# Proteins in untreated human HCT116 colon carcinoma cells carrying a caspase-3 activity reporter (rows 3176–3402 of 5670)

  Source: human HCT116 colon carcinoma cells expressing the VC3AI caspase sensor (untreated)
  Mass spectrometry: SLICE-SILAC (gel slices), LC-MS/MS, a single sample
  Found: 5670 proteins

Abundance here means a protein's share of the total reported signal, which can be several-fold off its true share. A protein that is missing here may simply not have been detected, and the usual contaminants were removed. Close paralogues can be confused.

  EREG (Proepiregulin) — 16 ppm
  SPAG7 (Sperm-associated antigen 7) — 16 ppm
  CHTOP (Chromatin target of PRMT1 protein) — 16 ppm
  PDCD2 (Programmed cell death protein 2) — 16 ppm
  CCDC93 (Coiled-coil domain-containing protein 93) — 16 ppm
  HSPE1-MOB4 (10 kDa heat shock protein, mitochondrial) — 16 ppm
  WDR89 (WD repeat-containing protein 89) — 16 ppm
  AP1S3 (AP-1 complex subunit sigma-3) — 16 ppm
  NCK1 (SH2/SH3 adapter protein NCK1) — 16 ppm
  DHX8 (ATP-dependent RNA helicase DHX8) — 16 ppm
  DDA1 (DET1- and DDB1-associated protein 1) — 16 ppm
  EHHADH (Peroxisomal bifunctional enzyme) — 16 ppm
  MRPL20 (Large ribosomal subunit protein bL20m) — 16 ppm
  WDR4 (tRNA (guanine-N(7)-)-methyltransferase non-catalytic subunit WDR4) — 16 ppm
  WASHC5 (WASH complex subunit 5) — 16 ppm
  MRPS24 (Small ribosomal subunit protein uS3m) — 16 ppm
  WDFY1 (WD repeat and FYVE domain-containing protein 1) — 16 ppm
  HTRA2 (Serine protease HTRA2, mitochondrial) — 16 ppm
  ERRFI1 (ERBB receptor feedback inhibitor 1) — 16 ppm
  TMEM11 (Transmembrane protein 11, mitochondrial) — 16 ppm
  PRKAA1 (5'-AMP-activated protein kinase catalytic subunit alpha-1) — 16 ppm
  FERMT2 (Fermitin family homolog 2) — 16 ppm
  VAV2 (Guanine nucleotide exchange factor VAV2) — 16 ppm
  NAA30 (N-alpha-acetyltransferase 30) — 16 ppm
  TRMT6 (tRNA (adenine(58)-N(1))-methyltransferase non-catalytic subunit TRM6) — 16 ppm
  NUCB2 (Nucleobindin-2) — 16 ppm
  NADK2 (NAD kinase 2, mitochondrial) — 16 ppm
  MPDU1 (Mannose-P-dolichol utilization defect 1 protein) — 16 ppm
  HYPK (Huntingtin-interacting protein K) — 16 ppm
  SMARCA1 (SWI/SNF-related matrix-associated actin-dependent regulator of chromatin subfamily A member 1) — 16 ppm
  XPO4 (Exportin-4) — 16 ppm
  SLC27A4 (Long-chain fatty acid transport protein 4) — 16 ppm
  RTF1 (RNA polymerase-associated protein RTF1 homolog) — 16 ppm
  UBE2V2 (Ubiquitin-conjugating enzyme E2 variant 2) — 16 ppm
  STX3 (Syntaxin-3) — 16 ppm
  MAN1A1 (Mannosyl-oligosaccharide 1,2-alpha-mannosidase IA) — 16 ppm
  LAMTOR4 (Ragulator complex protein LAMTOR4) — 16 ppm
  ANKHD1 (Ankyrin repeat and KH domain-containing protein 1) — 16 ppm
  COA3 (Cytochrome c oxidase assembly factor 3 homolog, mitochondrial) — 16 ppm
  TSPYL1 (Testis-specific Y-encoded-like protein 1) — 16 ppm
  ACSL1 (Long-chain-fatty-acid--CoA ligase 1) — 16 ppm
  OSBPL9 (Oxysterol-binding protein-related protein 9) — 16 ppm
  FAHD2A/FAHD2B (Oxaloacetate tautomerase FAHD2A, mitochondrial) — 16 ppm
  DHX33 (ATP-dependent RNA helicase DHX33) — 16 ppm
  ATAD2 (ATPase family AAA domain-containing protein 2) — 16 ppm
  NUDT19 (Acyl-coenzyme A diphosphatase NUDT19) — 16 ppm
  NUDT16L1 (Tudor-interacting repair regulator protein) — 16 ppm
  THOC5 (THO complex subunit 5) — 16 ppm
  RGS10 (Regulator of G-protein signaling 10) — 16 ppm
  BUD23 (18S rRNA (guanine-N(7))-methyltransferase) — 16 ppm
  GOLGA2 (Golgin subfamily A member 2) — 16 ppm
  ADAM9 (Disintegrin and metalloproteinase domain-containing protein 9) — 16 ppm
  INTS14 (Integrator complex subunit 14) — 16 ppm
  TRMT2A (tRNA (uracil-5-)-methyltransferase homolog A) — 16 ppm
  ARL6IP5 (PRA1 family protein 3) — 16 ppm
  DNAJC5 (DnaJ homolog subfamily C member 5) — 16 ppm
  ENSA (Alpha-endosulfine) — 16 ppm
  MRPL40 (Large ribosomal subunit protein mL40) — 16 ppm
  ERI1 (3'-5' exoribonuclease 1) — 16 ppm
  RAB43 (Ras-related protein Rab-43) — 16 ppm
  SLC27A2 (Long-chain fatty acid transport protein 2) — 16 ppm
  INCENP (Inner centromere protein) — 16 ppm
  ZC3H13 (Zinc finger CCCH domain-containing protein 13) — 16 ppm
  ZCCHC8 (Zinc finger CCHC domain-containing protein 8) — 16 ppm
  PHLDA2 (Pleckstrin homology-like domain family A member 2) — 16 ppm
  TAOK1 (Serine/threonine-protein kinase TAO1) — 16 ppm
  RRN3 (RNA polymerase I-specific transcription initiation factor RRN3) — 16 ppm
  FBXW11/BTRC (F-box/WD repeat-containing protein 11) — 16 ppm
  NDUFS7 (NADH dehydrogenase [ubiquinone] iron-sulfur protein 7, mitochondrial) — 15 ppm
  USP3 (Ubiquitin carboxyl-terminal hydrolase 3) — 15 ppm
  HLA-B (HLA class I histocompatibility antigen, B alpha chain) — 15 ppm
  STK38 (Serine/threonine-protein kinase 38) — 15 ppm
  HIF1AN (Hypoxia-inducible factor 1-alpha inhibitor) — 15 ppm
  POLR2I (DNA-directed RNA polymerase II subunit RPB9) — 15 ppm
  SLIT1 (Slit homolog 1 protein) — 15 ppm
  OASL (2'-5'-oligoadenylate synthase-like protein) — 15 ppm
  CDYL (Chromodomain Y-like protein) — 15 ppm
  IBA57 (Iron-sulfur cluster assembly factor IBA57, mitochondrial) — 15 ppm
  RIOK2 (Serine/threonine-protein kinase RIO2) — 15 ppm
  SBNO1 (Protein strawberry notch homolog 1) — 15 ppm
  PLSCR1 (Phospholipid scramblase 1) — 15 ppm
  DGLUCY (D-glutamate cyclase, mitochondrial) — 15 ppm
  NAA20 (N-alpha-acetyltransferase 20) — 15 ppm
  SHOC2 (Leucine-rich repeat protein SHOC-2) — 15 ppm
  ARRB1 (Beta-arrestin-1) — 15 ppm
  CHCHD4 (Mitochondrial intermembrane space import and assembly protein 40) — 15 ppm
  SIRT1 (NAD-dependent protein deacetylase sirtuin-1) — 15 ppm
  ADAP1 (Arf-GAP with dual PH domain-containing protein 1) — 15 ppm
  ARK2N (Protein ARK2N) — 15 ppm
  RMDN3 (Regulator of microtubule dynamics protein 3) — 15 ppm
  INTS6 (Integrator complex subunit 6) — 15 ppm
  GRPEL2 (GrpE protein homolog 2, mitochondrial) — 15 ppm
  GOSR2 (Golgi SNAP receptor complex member 2) — 15 ppm
  LSM14B (Protein LSM14 homolog B) — 15 ppm
  UBR1 (E3 ubiquitin-protein ligase UBR1) — 15 ppm
  DDI2 (Protein DDI1 homolog 2) — 15 ppm
  RABL6 (Rab-like protein 6) — 15 ppm
  NACC1 (Nucleus accumbens-associated protein 1) — 15 ppm
  CCS (Copper chaperone for superoxide dismutase) — 15 ppm
  TFB1M (Dimethyladenosine transferase 1, mitochondrial) — 15 ppm
  GGA1 (ADP-ribosylation factor-binding protein GGA1) — 15 ppm
  SMAD2 (Mothers against decapentaplegic homolog 2) — 15 ppm
  FAM114A2 (Protein FAM114A2) — 15 ppm
  RAB35 (Ras-related protein Rab-35) — 15 ppm
  TOLLIP (Toll-interacting protein) — 15 ppm
  TIMM9 (Mitochondrial import inner membrane translocase subunit Tim9) — 15 ppm
  CYP4F11 (Cytochrome P450 4F11) — 15 ppm
  ATP5IF1 (ATPase inhibitor, mitochondrial) — 15 ppm
  GNE (Bifunctional UDP-N-acetylglucosamine 2-epimerase/N-acetylmannosamine kinase) — 15 ppm
  INTS13 (Integrator complex subunit 13) — 15 ppm
  FLAD1 (FAD synthase) — 15 ppm
  WDR45B (WD repeat domain phosphoinositide-interacting protein 3) — 15 ppm
  FLOT1 (Flotillin-1) — 15 ppm
  NUDT1 (Oxidized purine nucleoside triphosphate hydrolase) — 15 ppm
  E9PSI1 (Transmembrane 9 superfamily member) — 15 ppm
  KDSR (3-ketodihydrosphingosine reductase) — 15 ppm
  WTAP (Pre-mRNA-splicing regulator WTAP) — 15 ppm
  MTIF2 (Translation initiation factor IF-2, mitochondrial) — 15 ppm
  MRPL42 (Large ribosomal subunit protein mL42) — 15 ppm
  TRIM26 (Tripartite motif-containing protein 26) — 15 ppm
  EP400 (E1A-binding protein p400) — 15 ppm
  ASRGL1 (Isoaspartyl peptidase/L-asparaginase) — 15 ppm
  HEATR5B (HEAT repeat-containing protein 5B) — 15 ppm
  NSUN4 (5-cytosine rRNA methyltransferase NSUN4) — 15 ppm
  INTS4 (Integrator complex subunit 4) — 15 ppm
  EMC8 (ER membrane protein complex subunit 8) — 15 ppm
  RIMOC1 (RAB7A-interacting MON1-CCZ1 complex subunit 1) — 15 ppm
  CHMP6 (Charged multivesicular body protein 6) — 15 ppm
  STRN (Striatin) — 15 ppm
  REEP6 (Receptor expression-enhancing protein 6) — 15 ppm
  CUTC (Copper homeostasis protein cutC homolog) — 15 ppm
  STX6 (Syntaxin-6) — 15 ppm
  CBL (E3 ubiquitin-protein ligase CBL) — 15 ppm
  CRTAP (Cartilage-associated protein) — 15 ppm
  UBFD1 (Ubiquitin domain-containing protein UBFD1) — 15 ppm
  CHMP7 (Charged multivesicular body protein 7) — 15 ppm
  ARHGAP17 (Rho GTPase-activating protein 17) — 15 ppm
  MSTO1 (Protein misato homolog 1) — 15 ppm
  ANKRD28 (Serine/threonine-protein phosphatase 6 regulatory ankyrin repeat subunit A) — 15 ppm
  FAM120B (Constitutive coactivator of peroxisome proliferator-activated receptor gamma) — 15 ppm
  PEA15 (Astrocytic phosphoprotein PEA-15) — 15 ppm
  CKMT1A (Creatine kinase U-type, mitochondrial) — 14 ppm
  MMAB (Corrinoid adenosyltransferase MMAB) — 14 ppm
  CMSS1 (Protein CMSS1) — 14 ppm
  LRSAM1 (E3 ubiquitin-protein ligase LRSAM1) — 14 ppm
  APPL1 (DCC-interacting protein 13-alpha) — 14 ppm
  MCAT (Malonyl-CoA-acyl carrier protein transacylase, mitochondrial) — 14 ppm
  SLAIN2 (SLAIN motif-containing protein 2) — 14 ppm
  FRMD8 (FERM domain-containing protein 8) — 14 ppm
  DDX55 (ATP-dependent RNA helicase DDX55) — 14 ppm
  DHX37 (Probable ATP-dependent RNA helicase DHX37) — 14 ppm
  CENPV (Centromere protein V) — 14 ppm
  CTDP1 (RNA polymerase II subunit A C-terminal domain phosphatase) — 14 ppm
  STXBP3 (Syntaxin-binding protein 3) — 14 ppm
  CFDP1 (Craniofacial development protein 1) — 14 ppm
  KIF11 (Kinesin-like protein KIF11) — 14 ppm
  CASP3 (Caspase-3) — 14 ppm
  RPP25L (Ribonuclease P protein subunit p25-like protein) — 14 ppm
  MAP1B (Microtubule-associated protein 1B) — 14 ppm
  RAMAC (RNA guanine-N7 methyltransferase activating subunit) — 14 ppm
  FLOT2 (Flotillin-2) — 14 ppm
  C8orf82 (UPF0598 protein C8orf82) — 14 ppm
  CWC27 (Spliceosome-associated protein CWC27 homolog) — 14 ppm
  C9orf78 (Splicing factor C9orf78) — 14 ppm
  ARMCX3 (Armadillo repeat-containing X-linked protein 3) — 14 ppm
  KEAP1 (Kelch-like ECH-associated protein 1) — 14 ppm
  NSMCE3 (Non-structural maintenance of chromosomes element 3 homolog) — 14 ppm
  MTHFS (5-formyltetrahydrofolate cyclo-ligase) — 14 ppm
  NDUFB6 (NADH dehydrogenase [ubiquinone] 1 beta subcomplex subunit 6) — 14 ppm
  PALM2AKAP2 (PALM2-AKAP2 fusion protein) — 14 ppm
  RBPJ (Recombining binding protein suppressor of hairless) — 14 ppm
  CYB5A (Cytochrome b5) — 14 ppm
  ALDH5A1 (Succinate-semialdehyde dehydrogenase, mitochondrial) — 14 ppm
  TATDN1 (Deoxyribonuclease TATDN1) — 14 ppm
  MON2 (Protein MON2 homolog) — 14 ppm
  TSPO (Translocator protein) — 14 ppm
  XRN1 (5'-3' exoribonuclease 1) — 14 ppm
  CARS2 (Probable cysteine--tRNA ligase, mitochondrial) — 14 ppm
  PPP1R14B (Protein phosphatase 1 regulatory subunit 14B) — 14 ppm
  KTI12 (Protein KTI12 homolog) — 14 ppm
  CLASP2 (CLIP-associating protein 2) — 14 ppm
  RBX1 (E3 ubiquitin-protein ligase RBX1) — 14 ppm
  CCNB1 (G2/mitotic-specific cyclin-B1) — 14 ppm
  MIA2 (Melanoma inhibitory activity protein 2) — 14 ppm
  GLIPR2 (Golgi-associated plant pathogenesis-related protein 1) — 14 ppm
  CPA4 (Carboxypeptidase A4) — 14 ppm
  ARHGEF18 (Rho guanine nucleotide exchange factor 18) — 14 ppm
  TSEN34 (tRNA-splicing endonuclease subunit Sen34) — 14 ppm
  POLR3C (DNA-directed RNA polymerase III subunit RPC3) — 14 ppm
  TMF1 (TATA element modulatory factor) — 14 ppm
  RBM5 (RNA-binding protein 5) — 14 ppm
  RBBP6 (E3 ubiquitin-protein ligase RBBP6) — 14 ppm
  ZC3HC1 (Zinc finger C3HC-type protein 1) — 14 ppm
  VTI1A (Vesicle transport through interaction with t-SNAREs homolog 1A) — 14 ppm
  SMYD3 (Histone-lysine N-methyltransferase SMYD3) — 14 ppm
  NDUFC1 (NADH dehydrogenase [ubiquinone] 1 subunit C1, mitochondrial) — 14 ppm
  SRSF4 (Serine/arginine-rich splicing factor 4) — 14 ppm
  CMC1 (COX assembly mitochondrial protein homolog) — 14 ppm
  ATP2C1 (Calcium-transporting ATPase type 2C member 1) — 14 ppm
  MAPK13 (Mitogen-activated protein kinase 13) — 14 ppm
  UGT8 (2-hydroxyacylsphingosine 1-beta-galactosyltransferase) — 14 ppm
  CHD1L (Chromodomain-helicase-DNA-binding protein 1-like) — 14 ppm
  MED16 (Mediator of RNA polymerase II transcription subunit 16) — 14 ppm
  STAT2 (Signal transducer and activator of transcription 2) — 14 ppm
  EMC3 (ER membrane protein complex subunit 3) — 14 ppm
  FOXRED1 (FAD-dependent oxidoreductase domain-containing protein 1) — 14 ppm
  FUCA2 (Plasma alpha-L-fucosidase) — 14 ppm
  SVIL (Supervillin) — 14 ppm
  COQ8B (Atypical kinase COQ8B, mitochondrial) — 14 ppm
  CTH (Cystathionine gamma-lyase) — 14 ppm
  MVB12A (Multivesicular body subunit 12A) — 14 ppm
  GPAA1 (GPI-anchor transamidase component GPAA1) — 14 ppm
  GGA3 (ADP-ribosylation factor-binding protein GGA3) — 14 ppm
  SNF8 (Vacuolar-sorting protein SNF8) — 14 ppm
  ACAD11 (Acyl-CoA dehydrogenase family member 11) — 14 ppm
  ZNF787 (Zinc finger protein 787) — 14 ppm
  POLR3F (DNA-directed RNA polymerase III subunit RPC6) — 14 ppm
  REXO4 (RNA exonuclease 4) — 14 ppm
  ARID2 (AT-rich interactive domain-containing protein 2) — 14 ppm
  LHPP (Phospholysine phosphohistidine inorganic pyrophosphate phosphatase) — 14 ppm
  SLC30A7 (Zinc transporter 7) — 14 ppm
  SPEN (Msx2-interacting protein) — 14 ppm
  MIF4GD (MIF4G domain-containing protein) — 13 ppm
  UBL3 (Ubiquitin-like protein 3) — 13 ppm
  COX7B (Cytochrome c oxidase subunit 7B, mitochondrial) — 13 ppm
  GADD45GIP1 (Large ribosomal subunit protein mL64) — 13 ppm
  MRPS33 (Small ribosomal subunit protein mS33) — 13 ppm